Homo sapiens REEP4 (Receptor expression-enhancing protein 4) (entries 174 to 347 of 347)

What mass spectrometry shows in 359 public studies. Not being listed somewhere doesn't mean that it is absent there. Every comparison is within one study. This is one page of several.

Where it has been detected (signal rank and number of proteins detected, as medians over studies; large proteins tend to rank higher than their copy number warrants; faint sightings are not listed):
• peripheral blood leukemia cells; rank 3800 of 5600 (1 study)
• osteosarcoma cells; rank 4300 of 7100 (1 study)
• SKM-1 cells; rank 4000 of 6000 (1 study)
• hepatic stellate cells; rank 4100 of 6400 (1 study)
• KG-1 cells; rank 4000 of 6000 (1 study)
• THP-1 cells; rank 4100 of 6300 (4 studies, 3100 to 4400)
• enteroids; rank 4100 of 6300 (1 study)
• U-87 MG cells; rank 4600 of 7900 (2 studies, 4500 to 4700)
• SW1990 cells; rank 4400 of 7000 (1 study)
• jejunal enteroids; rank 4300 of 6700 (1 study)
• Mono-Mac-6 cells; rank 4000 of 6000 (1 study)
• TIG-3 cells; rank 4300 of 6700 (1 study)
• MFM223 and MDA-MB-231 cells; rank 4400 of 6900 (1 study)
• MM6 cells; rank 4100 of 5900 (1 study)
• U1 cells (Homo sapiens with Human immunodeficiency virus 1); rank 4200 of 6400 (1 study)
• Flp-In 293 cells; rank 4600 of 7700 (1 study)
• dermal fibroblasts; rank 4600 of 7500 (2 studies, 4200 to 5000)
• OVCAR-8 cells; rank 4200 of 6300 (2 studies, 4100 to 4400)
• A-498 cells; rank 4600 of 7400 (1 study)
• osteoblasts; rank 4500 of 7100 (1 study)
• Kasumi-1 cells; rank 4100 of 5900 (1 study)
• MOLT-4 cells; rank 4200 of 6100 (1 study)
• H441 cells; rank 4700 of 7700 (2 studies, 4100 to 5300)
• A375 cells; rank 4300 of 6200 (3 studies, 3600 to 4700)
• H460 cells; rank 4400 of 6500 (1 study)
• NCI-H1568 cells; rank 4600 of 7200 (1 study)
• peripheral blood mononuclear cells; rank 4400 of 6600 (1 study)
• colon organoids; rank 4700 of 7400 (1 study)
• microglia; rank 4600 of 7200 (1 study)
• pancreatic islets; rank 4600 of 6900 (1 study)
• Huh7 cells (Homo sapiens with SARS coronavirus); rank 4400 of 6500 (1 study)
• prostate cancer cells; rank 5000 of 8400 (2 studies, 4900 to 5200)
• iPSC-derived macrophages; rank 5300 of 9100 (1 study)
• exocrine pancreas; rank 4600 of 6700 (1 study)
• lung adenocarcinoma cells; rank 4700 of 7100 (2 studies, 3500 to 5800)
• TT cells; rank 5000 of 8100 (1 study)
• PC-3 cells; rank 4900 of 7600 (3 studies, 2200 to 5500)
• A431 cells; rank 5000 of 7900 (1 study)
• neural stem cells; rank 5100 of 8400 (2 studies, 4600 to 5600)
• leukemic stem/progenitor cells; rank 5000 of 7800 (1 study)
• BLM cells; rank 5000 of 7700 (1 study)
• A549-hACE2 cells (Homo sapiens with Severe acute respiratory syndrome coronavirus 2); rank 4700 of 6700 (1 study)
• embryonic stem cells; rank 5500 of 9300 (2 studies, 4800 to 6200)
• BE(2)-C cells; rank 5000 of 7400 (1 study)
• HFF-1 cells; rank 4900 of 7200 (2 studies, 3600 to 6100)
• SK-MEL-28 cells; rank 6000 of 11000 (1 study)
• U2OS cells; rank 5000 of 7600 (7 studies, 1600 to 5700)
• neural progenitor cells; rank 5000 of 7500 (2 studies, 4900 to 5100)
• NALM-6 cells; rank 5200 of 8100 (1 study)
• foreskin fibroblasts; rank 5500 of 8800 (1 study)
• kidney tubular epithelial cells; rank 5600 of 9200 (1 study)
• NCI-H929 cells; rank 5400 of 8500 (1 study)
• LP-1 cells; rank 5300 of 8100 (1 study)
• mobilized peripheral blood CD34+ cells; rank 5300 of 8300 (1 study)
• fibroblasts (Homo sapiens with Murine respirovirus); rank 5000 of 7300 (1 study)
• MD55A3 cells; rank 5300 of 7700 (1 study)
• lentoid bodies; rank 5700 of 8700 (1 study)
• D283 Med cells; rank 6000 of 9600 (1 study)
• embryoid bodies; rank 6100 of 9500 (1 study)
• iPSC-derived cardiomyocytes; rank 6600 of 11000 (1 study)
• SNU-C5 cells (Homo sapiens with Escherichia coli); rank 6000 of 9100 (1 study)
• NCI-H660 cells; rank 6300 of 9500 (1 study)
• colorectal tumor; rank 6500 of 10000 (1 study)
• Merkel cell carcinoma xenograft tumor (Homo sapiens with Mus musculus); rank 7400 of 11000 (1 study)

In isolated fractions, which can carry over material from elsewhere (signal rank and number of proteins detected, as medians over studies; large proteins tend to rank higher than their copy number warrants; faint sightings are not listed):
• HEK293T cells, REEP5-positive ER membrane vesicles; rank 220 of 3700 (1 study)
• HEK293T cells, SEC61b-positive ER membrane vesicles; rank 440 of 1700 (1 study)
• MDA-MB-231 cells, membranes; rank 1100 of 4300 (1 study)
• HEK293 cells, mitochondria; rank 1400 of 7000 (2 studies, 1400 to 1500)
• HEK293T cells, microsomes; rank 1600 of 6400 (1 study)

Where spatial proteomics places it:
• endoplasmic reticulum; HEK293 cells, SGBS adipocytes
• plasma membrane (UniProt gives endoplasmic reticulum); THP-1 cells

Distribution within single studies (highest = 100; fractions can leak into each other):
• HL-60 cells 100, MOLM-13 cells 77, MV4-11 cells 77, OCI-AML2 cells 75, down to THP-1 cells 28
• SU.86.86 cells 100, COR-L24 cells 75, KYSE-270 cells 62, TT cells 46
• PH5CH hepatocytes 100, PLC/PRF/5 cells 83, Huh7 cells 76, SNU-387 cells 71, down to HuH-1 cells 36
• PH5CM-LTb1 cells 100, PH5CH cells 97, PLC/PRF/5 cells 81, PH5CH-LTm cells 75, down to HuH-1 cells 35
• fractions of HEK293T cells: REEP5-positive ER membrane vesicles 100, microsomes 11, whole 4
• fractions of HEK293T cells: SEC61b-positive ER membrane vesicles 100, microsomes 28, whole 12

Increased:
• A922500 (DGAT1 inhibitor, 72 h) vs untreated — human A375 melanoma cells — 1.8× (n=3)
• EBV infection (2 days) vs uninfected — primary B cells isolated from human peripheral blood and cultured — 1.4× (n=3)
• EBV infection (4 days) vs uninfected — primary B cells isolated from human peripheral blood and cultured — 2.7× (n=3)
• EBV infection (7 days) vs uninfected — primary B cells isolated from human peripheral blood and cultured — 2.7× (n=3)
• EBV infection (14 days) vs uninfected — primary B cells isolated from human peripheral blood and cultured — 2.7× (n=3)
• EBV infection (28 days) vs uninfected — primary B cells isolated from human peripheral blood and cultured — 2.6× (n=3)
• Torin plus ATR inhibitor vs Torin alone — cultured human cells (FamC set) — 1.5× (n=4)
• chloroquine vs untreated — human Hap1 cells — 1.3× (n=2)
• HBO1 overexpression vs empty vector — human HEK293T cells — quantified only in HBO1 overexpression (n=3)
• HCMV infection (72 h) vs mock, in wild-type cells — human HFF-1 foreskin fibroblasts — 2.9× (n=4)
• HCMV infection (72 h) vs mock, in ZAP knockout cells — human HFF-1 foreskin fibroblasts — quantified only in KO HCMV 72h (n=4)
• Torin2 (24 h) vs DMSO — human HMC3 microglial cells — 1.6× (n=3)
• 50 µM mitragynine (24 h) vs DMSO vehicle — human HT-29 colorectal adenocarcinoma cells — 1.9× (n=5)
• ATG12 knockout vs wild type — day-12 induced neurons derived from human H9 embryonic stem cells — 1.7× (n=3)
• day 17 of differentiation vs day 0 — human induced pluripotent stem cells differentiated into keratinocytes in culture — 2× (n=5)
• day 4 of differentiation vs day 0 iPSCs — human Ff-I01 iPSCs differentiated into hepatocyte-like cells in 2D culture — 2.1× (n=2)
• day 7 of differentiation vs day 0 iPSCs — human Ff-I01 iPSCs differentiated into hepatocyte-like cells in 2D culture — 2.2× (n=3)
• day 9 of differentiation vs day 0 iPSCs — human Ff-I01 iPSCs differentiated into hepatocyte-like cells in 2D culture — 1.9× (n=3)
• day 11 of differentiation vs day 0 iPSCs — human Ff-I01 iPSCs differentiated into hepatocyte-like cells in 2D culture — 2.3× (n=3); this study has 3 more such comparisons
• ATP6V1E1 knockdown vs non-targeting control — lysosomes isolated by Lyso-IP from human K562 CRISPRi cells (total lysosomal extract) — 1.4× (n=3)
• long-term estrogen-deprived (LTED) vs parental, both serum-starved and unstimulated — human MCF7 breast cancer cells — 1.6× (n=3)
• wheldone (1 µM, 24 h) vs DMSO — human OV231 ovarian cancer cells — 1.6× (n=3)
• 5 uM brequinar (7 days) vs DMSO — human PaTu-8902 pancreatic cancer cells — 1.3× (n=3)
• MPP8 knockout vs non-targeting control — human SK-N-BE2 neuroblastoma cells expressing Cas9 — quantified only in MPP8 knockout (n=3)

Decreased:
• Torin vs DMSO — cultured human cells (FamC set) — 1.6× (n=4)
• Torin plus CK2 inhibitor vs Torin alone — cultured human cells (FamC set) — 1.4× (n=4)
• Torin vs DMSO — cultured human cells (FamB set) — 1.5× (n=4)
• 14 days of differentiation (PBS) vs undifferentiated — human neural stem cells differentiated in culture for 14 days vs human neural stem cells in culture — 2.1× (n=3)
• gefitinib-resistant HCC827/GR vs parental HCC827 — human HCC827 lung adenocarcinoma cells — 1.9× (n=3)
• 40 µM berberine vs DMSO control — human HCT116 colon cancer cells — quantified only in control (n=3, technical repeats)
• indisulam (24 h) vs DMSO — human HCT116 cells — 1.6× (n=6)
• replicative senescent vs proliferative, both ATP-supplemented — NP-40-insoluble fraction of human IMR90 lung fibroblasts — 1.7× (n=4)
• serum starvation (0.01% FBS, 1 day) vs complete medium — proliferative early-passage human IMR90 lung fibroblasts — 1.8× (n=3)
• day 4 vs day 0 of neuronal differentiation — H9 human embryonic stem cells differentiating into induced neurons by NGN2 induction — 1.9× (n=2)
• day 6 vs day 0 of neuronal differentiation — H9 human embryonic stem cells differentiating into induced neurons by NGN2 induction — 1.4× (n=2)
• FAM134A/C double knockout vs wild type — day-12 induced neurons derived from human H9 embryonic stem cells — 1.5× (n=3)
• FAM134A/B/C triple knockout vs wild type — day-12 induced neurons derived from human H9 embryonic stem cells — 1.7× (n=3); this study has 2 more such comparisons
• day 7 of neuronal induction vs undifferentiated iPSCs — human iPSC-derived cells carrying doxycycline-inducible NGN2, cultured feeder-free — 2.1× (n=3)
• day 14 of neuronal induction vs undifferentiated iPSCs — human iPSC-derived cells carrying doxycycline-inducible NGN2, cultured feeder-free — 1.6× (n=3)
• iPSC 201B7 vs parental dermal fibroblasts — human induced pluripotent stem cells 201B7 vs human dermal fibroblasts HDF1388 in culture — 1.7× (n=3)
• day 14 of neuronal differentiation vs undifferentiated iPSCs — human KOLF2.1J iPSCs differentiated into neurons in culture — 2.3× (n=5)
• day 21 of neuronal differentiation vs undifferentiated iPSCs — human KOLF2.1J iPSCs differentiated into neurons in culture — 3.5× (n=5)
• differentiation day 2 (48 h) vs proliferating myoblasts (day -1) — immortalized human KM155C25 skeletal muscle satellite cells — 1.7× (n=3)
• differentiation day 3 (72 h) vs proliferating myoblasts (day -1) — immortalized human KM155C25 skeletal muscle satellite cells — 1.5× (n=3)
• co-culture with neural progenitor cells vs spheroids alone — human MCF-7 breast cancer cells FACS-sorted from 3D spheroids — 1.7× (n=4)
• E14 (1 µM, 18 h) vs DMSO — human MM.1S multiple myeloma cells — 2.8× (n=4)
• day 3 vs day 0 of neuronal induction, 2D culture — human ReNcell neural stem cells differentiated into neurons — 1.9× (n=2)
• day 8 vs day 0 of neuronal induction, 2D culture — human ReNcell neural stem cells differentiated into neurons — 2.3× (n=2)
• day 18 vs day 0 of neuronal induction, 2D culture — human ReNcell neural stem cells differentiated into neurons — 1.9× (n=2)
• differentiated vs undifferentiated, wild type — human SH-SY5Y neuroblastoma cells — 1.9× (n=3)
• differentiation for 10 days vs undifferentiated, wild type — human SH-SY5Y neuroblastoma cells — 1.8× (n=3)
• CDS2 knockout vs control sgRNA — human SK-MEL-2 melanoma cells — 1.5× (n=4)
• VZV infection (22 h) vs uninfected — human SK-N-BE2 neuroblastoma cells — 1.5× (n=4)
• VZV infection (30 h) vs uninfected — human SK-N-BE2 neuroblastoma cells — 1.6× (n=4)
• Nutlin-3a (24 h) vs DMSO, in parental cells — human U2OS osteosarcoma cells — 1.6× (n=10)
• Nutlin-3a (24 h) vs DMSO, in RFX7 knock-out cells — human U2OS osteosarcoma cells — 1.9× (n=10)

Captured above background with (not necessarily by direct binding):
• anti-Protrudin immunoprecipitation vs no-antibody control — immunoprecipitates from DSP-crosslinked human HCT116 cells — 3.1× (n=3)
• FAM134B BiCAP pull-down vs control vector pull-down, both with Torin 1 — anti-GFP BiCAP pull-downs from human HEK293T cells co-expressing V1 and V2 constructs — quantified only in FAM134B Torin (n=3)
• SFB-FAM134B pull-down vs SFB-empty pull-down, both with non-targeting siRNA — pull-downs of SFB-tagged proteins from human HEK293T cells — quantified only in FAM134B NT (n=3)
• with hydroxylamine vs without hydroxylamine — acyl-biotin exchange pull-downs from human HEK293T cells — quantified only in with hydroxylamine (n=2)
• APH1A-miniTurbo pull-down vs GFP-miniTurbo, both DMSO — streptavidin pull-downs of miniTurbo proximity labelling in human KBM7 cells — 2.6× (n=3)
• HILPDA-TurboID pull-down vs NES-TurboID pull-down — streptavidin pull-downs from human RCC4 clear cell renal carcinoma cells expressing TurboID fusions — quantified only in HILPDA bait (n=2)
• NS4A BioID vs negative control — BioID proximity-labelled proteins from human T-REx HEK293 cells — 10× (n=4)
• GFP-FAM134B pull-down vs GFP alone — anti-GFP pull-downs from human U2OS cells — 4.3× (n=3)
• Cav-1 pull-down vs IgG isotype control pull-down — anti-Cav-1 pull-downs from human XG-21 myeloma cells vs anti-IgG isotype control pull-downs from human XG-21 myeloma cells — quantified only in Cav-1 IP (n=5)

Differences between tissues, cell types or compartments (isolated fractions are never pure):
• nucleus vs cytosol, resting cells — Homo sapiens CD4+ T cells — 3.1× higher (n=3)
• microsomes vs cell lysate — human HEK293T cells expressing cleavable epitope-tagged REEP5 — 2.3× higher (n=3)
• microsomes vs cell lysate — human HEK293T cells expressing cleavable epitope-tagged SEC61b — 2.2× higher (n=3)
• HepG2 cells vs PH5CH hepatocytes — Homo sapiens — 2.4× lower (n=3)
• HLE cells vs PH5CH hepatocytes — Homo sapiens — 1.8× lower (n=3)

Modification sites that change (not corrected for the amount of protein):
• K90 acetylation (Q9H6H4): MS-275 (3 µM, 24 h) vs untreated — human HAP1 cells — 1.4× higher (n=3)
• S150 phosphorylation (Q9H6H4): 30 min anti-IgM stimulation vs unstimulated, both with DMSO solvent — human BL-2 Burkitt lymphoma cells — 1.4× higher (n=2)
• S150 phosphorylation (Q9H6H4): 10% serum (10 min) vs untreated — human BT-474 cells — 10× higher (n=4)
• S150 phosphorylation (Q9H6H4): 10% serum (10 min) vs untreated — human HaCaT cells — 15× higher (n=4)
• S152 phosphorylation (Q9H6H4): monkeypox virus infection (24 h) vs mock — human foreskin fibroblast HFF-1 cells — 1.8× lower (n=5)
• S152 phosphorylation (Q9H6H4): cardiac progenitor cell EVs (30 min) vs PBS — human HMEC-1 microvascular endothelial cells — 1.5× lower (n=3)
• S152 phosphorylation (Q9H6H4): activation for 15 min vs unstimulated — human Jurkat T cells — 4.4× higher (n=3)
• S152 phosphorylation (Q9H6H4): activation for 6 h vs unstimulated — human Jurkat T cells — 4.7× higher (n=3)
• S152 phosphorylation (Q9H6H4): activation for 18 h vs unstimulated — human Jurkat T cells — 4.4× higher (n=3)
• S152 phosphorylation (Q9H6H4): cisplatin for 24 h vs untreated, V5 control cells — human OVCAR5 ovarian cancer cells — 2.4× lower (n=4)
• S152 phosphorylation (Q9H6H4): cisplatin for 24 h vs untreated, V5-CT45 cells — human OVCAR5 ovarian cancer cells — 2.8× lower (n=4)
• S152 phosphorylation (Q9H6H4): vvDD-IL2 vaccinia virus infection vs mock — human PANC-1 pancreatic carcinoma cells — 1.8× lower (n=4)
• S152 phosphorylation (Q9H6H4): DYRK1B-SFB overexpression (doxycycline, 36 h) vs DYRK1B control line — human RPE1 epithelial cells — 1.5× higher (n=2)
• S152 phosphorylation (Q9H6H4): DYRK1A(WT)-SFB overexpression vs parental — human RPE-1 retinal pigment epithelial cells — 1.3× lower (n=4)
• S152 phosphorylation (Q9H6H4): differentiated adipocytes (solvent) vs preadipocytes — differentiated human SGBS adipocytes at day 12 vs human SGBS preadipocytes — 3.1× higher (n=4)
• S152 phosphorylation (Q9H6H4): hypertonic shock for 5 min vs untreated control — human WTC11 induced pluripotent stem cells in pluripotency medium — 2.8× higher (n=4)
• S160 phosphorylation (Q9H6H4): 10% serum (10 min) vs untreated — human BT-474 cells — 4.1× lower (n=4)
• S194 phosphorylation (Q9H6H4): HBSS starvation (1 h) vs fed DMEM — human A549 cells — 2.1× higher (n=6)
• S194 phosphorylation (Q9H6H4): okadaic acid vs untreated — human retinal pigment epithelial cells — 1.5× lower (n=3)
• S202 phosphorylation (Q9H6H4): USP7 inhibitor (4 h) vs untreated — human retinal pigment epithelial cells — 1.7× lower (n=2)
• S202 phosphorylation (Q9H6H4): okadaic acid vs untreated — human retinal pigment epithelial cells — 1.8× lower (n=3)
• S224 phosphorylation (Q9H6H4): Salmonella infection (30 min) vs uninfected — human HCT116 cells — 2.4× higher (n=3)
• S253 and/or S257 phosphorylation (Q9H6H4): doxycycline-induced KRAS G12D vs vehicle — human iPSC-derived alveolar epithelial type 2 cells carrying doxycycline-inducible KRAS G12D — 2× lower (n=4)
• S257 phosphorylation (Q9H6H4): USP7 inhibitor (4 h) vs untreated — human retinal pigment epithelial cells — 2× lower (n=2)
• S257 phosphorylation (Q9H6H4): DYRK1A(WT)-SFB overexpression vs parental — human RPE-1 retinal pigment epithelial cells — 1.5× lower (n=4)
• S257 phosphorylation (Q9H6H4): kinase-dead DYRK1A(K188R)-SFB vs wild-type DYRK1A-SFB overexpression — human RPE-1 retinal pigment epithelial cells — 1.4× higher (n=4)
• T196 phosphorylation (Q9H6H4): okadaic acid vs untreated — human retinal pigment epithelial cells — 1.4× lower (n=3)